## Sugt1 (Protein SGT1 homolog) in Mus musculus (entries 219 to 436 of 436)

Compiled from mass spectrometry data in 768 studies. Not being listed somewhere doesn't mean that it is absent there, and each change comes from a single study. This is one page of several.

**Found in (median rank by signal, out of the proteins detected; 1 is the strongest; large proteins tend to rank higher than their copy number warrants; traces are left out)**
  tail tendon	rank 1000 of 2300 (1 study)
  intestinal organoids	rank 1400 of 4600 (3 studies, 1300 to 1500)
  brown adipose tissue	rank 1400 of 4700 (8 studies, middle half 1200 to 1600)
  epididymal white adipose tissue	rank 1600 of 5500 (4 studies, 1000 to 2000)
  J774A.1 cells	rank 1600 of 5900 (1 study)
  cortico-hippocampal neurons	rank 1300 of 3800 (1 study)
  circle of Willis	rank 1400 of 4000 (1 study)
  soleus muscle	rank 1400 of 4200 (7 studies, 790 to 1600)
  pancreas	rank 1800 of 7000 (3 studies, 1200 to 2200)
  cerebral microvessels	rank 1000 of 2300 (1 study)
  retina	rank 1200 of 3100 (15 studies, middle half 1100 to 1500)
  osteoclasts	rank 1300 of 3400 (1 study)
  alveolar macrophages	rank 1400 of 4000 (1 study)
  jejunum	rank 1600 of 5400 (3 studies, 1400 to 1900)
  splenic CD4+ T cells	rank 910 of 1700 (1 study)
  distal colon	rank 1700 of 6000 (1 study)
  colon epithelium (Mus musculus with Citrobacter rodentium)	rank 1800 of 6300 (1 study)
  right atrium	rank 1600 of 5500 (2 studies, 1400 to 1900)
  cortical projection neurons	rank 840 of 1400 (1 study)
  back skin	rank 1300 of 3600 (1 study)
  lens fiber cells	rank 1100 of 2300 (1 study)
  ileum	rank 1800 of 6100 (1 study)
  gonadal white adipocytes	rank 2000 of 7600 (1 study)
  hepatoma cells	rank 2100 of 8600 (1 study)
  proximal colon	rank 1700 of 5900 (1 study)
  inhibitory forebrain neurons	rank 1400 of 3800 (1 study)
  activated CD4+ T cells	rank 1500 of 4600 (2 studies, 1300 to 1800)
  colon absorptive progenitor cells	rank 920 of 1600 (1 study)
  lung	rank 1700 of 5400 (20 studies, middle half 1200 to 1900)
  stomach	rank 2000 of 7700 (3 studies, 1600 to 2400)
  reticulocytes	rank 1000 of 2000 (1 study)
  kidney medullary cells	rank 1500 of 4200 (1 study)
  nucleus accumbens	rank 1000 of 1900 (3 studies, 580 to 1100)
  aorta	rank 1500 of 4000 (4 studies, 1100 to 1900)
  left atrium	rank 1700 of 5300 (2 studies, 1300 to 2100)
  right ventricle	rank 1600 of 4900 (3 studies, 1300 to 1700)
  MIN6 cells	rank 1800 of 5600 (2 studies, 1600 to 1900)
  colon crypt stem cells	rank 940 of 1600 (1 study)
  paw skin	rank 2000 of 6900 (2 studies, 1900 to 2000)
  primary myoblasts	rank 1700 of 5000 (2 studies)
  intestinal epithelial cells	rank 2000 of 7300 (1 study)
  Hoxb8-derived neutrophils	rank 1500 of 3900 (1 study)
  left ventricle	rank 1700 of 4800 (5 studies, 1200 to 1800)
  bone marrow monocytes	rank 1500 of 4100 (1 study)
  heart	rank 1600 of 4200 (26 studies, middle half 1200 to 1800)
  medial prefrontal cortex	rank 1200 of 2400 (1 study)
  colon	rank 1500 of 3700 (10 studies, middle half 1400 to 1900)
  colon (Mus musculus with Citrobacter rodentium)	rank 1700 of 4700 (1 study)
  subcutaneous white adipose tissue	rank 1900 of 6100 (3 studies, 1100 to 2000)
  glomerular endothelial cells	rank 1600 of 4000 (1 study)
  gonadal adipose tissue	rank 2000 of 6400 (1 study)
  C2C12 myotubes	rank 1500 of 3700 (4 studies, 1300 to 2000)
  ventral mesencephalon	rank 970 of 1500 (1 study)
  liver endothelial cells	rank 1600 of 4100 (1 study)
  Hoxb8-FL cells	rank 1300 of 2600 (1 study)
  bone marrow-derived macrophages (Mus musculus with Mycobacterium avium)	rank 1200 of 2100 (1 study)
  sublingual gland	rank 1600 of 3900 (1 study)
  lymph node fibroblastic reticular cells	rank 1400 of 2800 (1 study)
  spermatocytes	rank 2200 of 7000 (1 study)
  NCU10K cells	rank 1600 of 3600 (1 study)
  blood basophils	rank 1600 of 3700 (1 study)
  kidney	rank 2000 of 5800 (20 studies, middle half 1500 to 2200)
  caudate putamen	rank 1000 of 1500 (1 study)
  skin	rank 1400 of 2700 (3 studies, 1100 to 2000)
  spinal cord stem cell cultures	rank 1900 of 4900 (1 study)
  prostate	rank 1500 of 3100 (2 studies, 1400 to 1500)
  primary hepatocytes	rank 1900 of 4900 (2 studies, 1800 to 2000)
  cardiomyocytes	rank 2100 of 5800 (2 studies, 1400 to 2800)
  Th17 cells	rank 1900 of 4600 (2 studies, 860 to 2800)
  submandibular gland	rank 1700 of 3900 (1 study)
  flexor digitorum brevis muscle	rank 1100 of 1700 (1 study)
  liver	rank 2000 of 5100 (74 studies, middle half 1600 to 2500)
  small intestine epithelium	rank 1800 of 4200 (2 studies, 1600 to 2000)
  lineage-negative bone marrow cells	rank 1800 of 4000 (1 study)
  GT1-7 cells	rank 1800 of 3700 (1 study)
  Paneth cells	rank 2000 of 4600 (1 study)
  Paneth cells (Mus musculus with Salmonella enterica)	rank 2000 of 4600 (1 study)
  forepaw	rank 1700 of 3500 (1 study)
  cortical GFP-negative cells	rank 1800 of 3900 (2 studies, 1700 to 2000)
  tendon	rank 1800 of 3600 (1 study)
  aortic root	rank 1500 of 2400 (1 study)
  naive CD4+ T cells	rank 1800 of 3800 (3 studies, 960 to 2300)
  kidney abscess (Mus musculus with Staphylococcus aureus)	rank 1400 of 2100 (1 study)
  mixed forebrain culture	rank 1800 of 3300 (1 study)
  mesangial cells	rank 1800 of 3500 (1 study)
  tibialis anterior muscle	rank 1400 of 2000 (3 studies, 860 to 1800)
  hepatocytes	rank 2200 of 5300 (4 studies, 2200 to 3500)
  gastric epithelial cells	rank 2100 of 4400 (1 study)
  blood plasma	rank 1600 of 2400 (1 study)
  saliva	rank 1800 of 2700 (1 study)
  kidney tubules	rank 2700 of 6100 (2 studies, 2100 to 3300)
  cortical thymic epithelial cells	rank 1900 of 2900 (1 study)
  cerebrospinal fluid	rank 1900 of 2800 (1 study)
  heart infarct border zone	rank 2000 of 2900 (1 study)
  liver-recruited macrophages	rank 2600 of 4600 (1 study)
  KPK cells	rank 2400 of 3700 (1 study)
  hippocampal graft (Homo sapiens with Mus musculus)	rank 4600 of 7600 (1 study)

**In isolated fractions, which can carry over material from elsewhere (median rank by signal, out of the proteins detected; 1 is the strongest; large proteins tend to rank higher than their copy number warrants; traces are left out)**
  brain endothelial cells, extracellular vesicles	rank 270 of 4900 (1 study)
  hippocampus, cytosol	rank 390 of 7800 (1 study)
  bone marrow, cytoplasm	rank 420 of 7300 (1 study)
  cerebral cortex, cytosol	rank 440 of 8200 (1 study)
  epiblast stem cells, chromatin	rank 320 of 4000 (1 study)
  embryonic stem cells, cytosol	rank 350 of 3300 (1 study)
  embryonic stem cells, chromatin	rank 460 of 3500 (3 studies, 370 to 510)
  hippocampus, soluble fraction	rank 300 of 1500 (1 study)
  C2C12 cells, cytoplasm	rank 670 of 6900 (1 study)
  cytotoxic T cells, culture medium	rank 290 of 1000 (1 study)
  cortical neuron neurites, neurites	rank 610 of 4500 (1 study)
  stem cells, chromatin	rank 610 of 4600 (1 study)
  astrocytes, culture medium	rank 590 of 3400 (1 study)
  testis, 80S ribosomes	rank 380 of 1400 (1 study)
  T-cell blasts, T-cell immunological synaptosomes	rank 620 of 3300 (1 study)
  early differentiated embryonic stem cells, chromatin	rank 700 of 4200 (1 study)
  T-cell blasts, exosomes	rank 640 of 3100 (1 study)
  cortical cultures, culture medium (Mus musculus with Human alphaherpesvirus 1)	rank 600 of 2600 (1 study)
  lung, nuclear extract	rank 1000 of 7400 (1 study)
  gonadal white adipocytes, culture medium	rank 1000 of 6900 (1 study)
  embryonic fibroblasts, cytoplasm	rank 560 of 2000 (1 study)
  embryonic stem cells, nucleus	rank 930 of 5400 (2 studies, 530 to 1300)
  cortical cultures, culture medium	rank 640 of 2500 (1 study)
  cerebral cortex, synaptoneurosomes	rank 1200 of 8600 (1 study)
  MH-S cells, extracellular vesicles	rank 870 of 4300 (1 study)
  cortical neuron soma, soma	rank 1100 of 5800 (1 study)
  bone marrow neutrophils, neutrophil extracellular traps	rank 950 of 4600 (1 study)
  cerebral cortex, synaptosomes	rank 1100 of 6400 (2 studies, 920 to 1400)
  mesothelial cells, cytosol	rank 940 of 4200 (1 study)
  iKras PDAC cells, OOPS organic phase	rank 780 of 2800 (1 study)
  hepatic stellate cells, cytosol	rank 830 of 3100 (1 study)
  heart left ventricle, soluble fraction	rank 1100 of 5500 (1 study)
  hippocampus, synaptosomes	rank 1100 of 4900 (4 studies, 370 to 1300)
  gastrocnemius muscle, soluble fraction	rank 1000 of 4300 (1 study)
  bone marrow, membranes	rank 1500 of 8500 (1 study)
  cancer-associated fibroblasts, culture medium	rank 950 of 3400 (1 study)
  striatum, synaptosomes	rank 1500 of 7800 (1 study)
  primary myoblasts, cytoplasm	rank 1000 of 3800 (1 study)
  kidney, nuclear extract	rank 1400 of 7200 (1 study)
  embryonic fibroblasts, membranes	rank 1100 of 3700 (1 study)
  brain, synaptoneurosomes	rank 1100 of 4300 (1 study)
  bone marrow neutrophils, neutrophil extracellular traps (Mus musculus with SFTS virus)	rank 1200 of 4200 (1 study)
  brain microvessels, microvascular fragments	rank 1800 of 9100 (1 study)
  inferior colliculus, synaptosome-enriched P2 fraction	rank 1300 of 4700 (1 study)
  liver, cytoplasm	rank 1600 of 6600 (1 study)
  heart, membranes	rank 1400 of 4900 (1 study)
  small intestinal epithelial cells, cytosol	rank 1400 of 4900 (1 study)
  liver, nuclear extract	rank 1700 of 6500 (1 study)

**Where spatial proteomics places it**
  cytosol	E14TG2a cells
  cytoplasm	liver

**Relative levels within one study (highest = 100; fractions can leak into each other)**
  germinal vesicle oocytes 100, metaphase II oocytes 89, 1-cell embryo 83, morula 58, down to 8-cell embryo 38
  brain 100, liver 54, kidney 48
  thymus 100, spleen 53, lung 10
  BV-2 cells 100, cultured microglia 49, microglia 46
  skeletal muscle 100, brain 91, bone marrow 58, large intestine 58, down to stomach 48
  dorsal root ganglion 100, sciatic nerve 97, dorsal spinal cord 92, paw skin 44
  fractions of neural stem cells: cytosol 100, whole 75, nucleus 14
  fractions of 4T1 cells: large extracellular vesicles 100, 2800 g pellet 75, blebbisomes 66, small extracellular vesicles 53, down to motile vesicles 39

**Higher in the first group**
  3T3-L1 adipocytes differentiated in culture; Lactobacillus reuteri lysate vs untreated, day 8 of differentiation: 1.7× (n=4)
  primary B cells from mouse lymph nodes, activated in culture; LPS + IL-4 stimulation vs naive: 2.2× (n=3)
  primary B cells from mouse lymph nodes; activated vs naive: 1.9× (n=3)
  CD19+ B cells sorted from lymph nodes of adult C57BL/6 mice; LPS and IL-4 (24 h) vs naive: 1.5× (n=3)
  B cells purified from lymph nodes of adult C57BL/6 mice; anti-CD40 (40 h) vs naive: 1.5× (n=3)
  B cells purified from lymph nodes of adult C57BL/6 mice; anti-CD40 + IL-4 (40 h) vs naive: 1.7× (n=3)
  B cells purified from lymph nodes of adult C57BL/6 mice; anti-IgM (40 h) vs naive: 1.9× (n=3)
  B cells purified from lymph nodes of adult C57BL/6 mice; anti-IgM + anti-CD40 (40 h) vs naive: 2.1× (n=3); this study has 2 more such comparisons
  decellularized extracellular matrix of colon from mice; DSS colitis day 38 vs healthy: 5.4× (n=5)
  decellularized extracellular matrix of colon from mice; DSS colitis day 80 vs healthy: 3.3× (n=5)
  epididymal visceral white adipose tissue of mice; 8 weeks high-fat diet vs 8 weeks regular chow: 1.8× (n=5)
  heart tissue of mice; heterozygous Chchd10 mutant knock-in vs wild type: 1.6× (n=4)
  kidney of adult mice; unilateral ureteral obstruction vs sham operation: 1.7× (n=5)
  neural stem cells differentiated in culture from mouse E14 embryonic stem cells; Mettl9 knockout vs wild type: 1.9× (n=3)
  oocytes isolated from mouse ovaries; postnatal day 5 vs day 2: 9.7× (n=6)
  oocytes isolated from mouse ovaries; postnatal day 10 vs day 5: 1.7× (n=6)
  sorted male germ cells from mouse testis; round spermatids vs late diplotene spermatocytes: 1.6× (n=3)
  sorted male germ cells from mouse testis; early pachytene vs zygotene spermatocytes: 1.6× (n=3)
  flow-sorted splenic CD4+ T cells from Plasmodium chabaudi-infected mice at day 6 of infection; activated (CD11a-positive) vs control (CD11a-negative) CD4+ T cells, in wild-type mice: 1.9× (n=3)

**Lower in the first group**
  blastocysts from C57BL/6J female x PWK/PhJ male mice, cultured in vitro from 8-cell embryos vs full-grown oocytes of C57BL/6J female mice; blastocyst vs full-grown oocyte: 1.6× (n=2)
  single pre-implantation mouse embryos; mTOR inhibitor (5 days) vs normal E4.5: 1.7× (n=4)
  EpCAM+ colonic epithelial cells sorted from distal colon of C57BL/6 mice; wild-type C. rodentium-attached cells (6 dpi) vs uninfected: 1.5× (n=3)
  EpCAM+ colonic epithelial cells sorted from distal colon of C57BL/6 mice; CRM12 C. rodentium-attached cells (6 dpi) vs uninfected: 1.6× (n=3)
  EpCAM+ colonic epithelial cells sorted from distal colon of C57BL/6 mice; C. rodentium-attached vs non-attached cells, wild-type infection at 6 dpi: 1.4× (n=3)
  EpCAM+ colonic epithelial cells sorted from distal colon of C57BL/6 mice; C. rodentium-attached vs non-attached cells, CRM12 infection at 6 dpi: 1.4× (n=3)
  mouse embryonic fibroblasts and early iPSC colonies during reprogramming with Yamanaka factors; CYLD-deficient vs wild-type, day 3 of reprogramming: 2.2× (n=3)
  mouse embryonic fibroblasts and early iPSC colonies during reprogramming with Yamanaka factors; CYLD-deficient vs wild-type, day 4 of reprogramming: 2.3× (n=3)
  mouse embryonic stem cell-derived gastruloids; 120 h vs 0 h: 1.7× (n=3)
  Slc33a1 knockout KPK mouse lung cancer cells; Slc33a1 knockout with empty vector vs Slc33a1 cDNA add-back: 1.3× (n=3)
  oocyte-like cells (mini-oocytes) induced in culture from mouse embryonic stem cells vs fully grown oocytes collected from ovaries of mice; 4F mini-oocytes (day 21) vs in vivo fully grown oocytes: 3.6× (n=3)
  oocyte-like cells (mini-oocytes) induced in culture from mouse embryonic stem cells vs fully grown oocytes collected from ovaries of mice; 8F mini-oocytes (day 21) vs in vivo fully grown oocytes: 3.2× (n=3)
  testis of 11-month-old male mice; human aromatase overexpression (AROM+) vs wild type: 1.5× (n=3)
  testes of adult mice; Mov10l1 conditional knockout vs littermate control: 1.6× (n=5)
  testis of six-week-old male C57 mice; NHWD870 (4 mg/kg, 3 weeks) vs untreated: 1.3× (n=3)

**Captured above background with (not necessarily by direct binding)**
  Strep-Tactin pull-downs from short-term expanded primary CD4+ T cells of mice; CD5-OST pull-down vs wild-type control pull-down, anti-CD3 and anti-CD4 stimulation for 30 s: 2.2× (n=3)
  Strep-Tactin pull-downs from short-term expanded primary CD4+ T cells of mice; CD5-OST pull-down vs wild-type control pull-down, anti-CD3 and anti-CD4 stimulation for 300 s: 5.4× (n=3)
  streptavidin pull-downs of biotin-tetrazine clicked proteins from mouse DC2.4 dendritic cells; 10 µM sterculic acid vs vehicle, no LPS: 2.2× (n=3)
  streptavidin pull-downs of biotin-tetrazine clicked proteins from mouse DC2.4 dendritic cells; 10 µM sterculic acid vs vehicle, both after 100 ng/mL LPS for 24 h: 3.3× (n=3)
  anti-FLAG pull-downs from crosslinked chromatin of mouse embryonic stem cells; wild-type Morc3-3xFLAG rescue pull-down vs untagged control pull-down: 8.4× (n=3)
  immunoprecipitates from mouse hippocampus extract; anti-Neuroligin 2 IP vs anti-Gria2/3 control IP: 2.1× (n=4)
  streptavidin pull-downs of biotinylated proteins from mouse im-PSC-C2 pancreatic fibroblasts; BirA*-ILK proximity labelling vs BirA* control: quantified only in ILK bait (n=3)
  streptavidin pull-downs from plantar paw skin of adult mice fed biotin water; Advillin-Cre TurboID vs Cre-negative control, both given biotin water: quantified only in TurboID peripheral terminals (n=9)
  streptavidin pull-downs from striatum of adult mice with APEX2 expressed in dopaminergic neurons; APEX2 labeling vs APEX2-negative control: quantified only in Str APEX2 (n=4)
  streptavidin pull-downs from ventral midbrain of adult mice with APEX2 expressed in dopaminergic neurons; APEX2 labeling vs APEX2-negative control: quantified only in VM APEX2 (n=4)

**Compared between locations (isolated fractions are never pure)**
  extracellular vesicles from mouse 4T1 breast cancer cells; MoVes vs large EVs: 2.9× lower (n=3)
  Mus musculus brain; pericentric heterochromatin vs whole nuclei, brain: quantified only in brain nuclei (n=3)
  Mus musculus; brain capillary fraction vs whole brain lysate: 2.5× lower (n=4)
  Mus musculus; isolated brain endothelial cells vs full brain tissue: 1.7× lower (n=4)
  Mus musculus synaptic membranes; cerebellum vs hippocampus, males: 1.9× higher (n=4)
  Mus musculus; kidney vs brain: 2.1× lower (n=2)
  Mus musculus; liver vs brain: 1.8× lower (n=2)
  Mus musculus nuclear extract; lung vs liver, ZT7: 1.9× higher (n=3)
  Mus musculus; mesangial cells vs endothelial cells: 1.5× lower (n=5)
  mouse neural stem cells; nucleus vs whole cell input: 5.1× lower (n=4)
  mouse neural stem cells; nucleus vs cytosol: 7.1× lower (n=4)
  Mus musculus T-cell blasts; exosomes vs parental cell lysate: 1.7× higher (n=3)
  Mus musculus T-cell blasts; TIS vs parental cell lysate: 1.7× higher (n=3)
  Mus musculus; thymus vs spleen: 1.7× higher (n=3)

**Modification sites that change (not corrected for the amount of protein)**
  S10 phosphorylation (UID54962): mouse IB10 embryonic stem cells; 0.1 Gy X-rays vs unirradiated, 0.5 h after irradiation: 1.5× lower (n=6)
  S10 phosphorylation (UID54962): mouse IB10 embryonic stem cells; 1 Gy X-rays vs unirradiated, 0.5 h after irradiation: 1.7× higher (n=6)
  S11 phosphorylation (UID54963): mouse IB10 embryonic stem cells; 0.1 Gy X-rays vs unirradiated, 0.5 h after irradiation: 1.5× lower (n=6)
  S11 phosphorylation (UID54963): mouse IB10 embryonic stem cells; 1 Gy X-rays vs unirradiated, 0.5 h after irradiation: 1.7× higher (n=6)
  S292 phosphorylation (Q9CX34): ULK1/ULK2 double knockout mouse embryonic fibroblasts; HBSS starvation (1 h) vs fed DMEM, in ULK1-re-expressing cells: 2.6× higher (n=5)